PC O-16:2_16:0

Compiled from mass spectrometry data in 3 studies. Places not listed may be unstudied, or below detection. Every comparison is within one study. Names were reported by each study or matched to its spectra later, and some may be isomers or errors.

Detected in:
tongue (Homo sapiens) — 1 study
adipocyte spheroids (Homo sapiens) — 1 study
cultured cells (Mycoplasma mycoides) — 1 study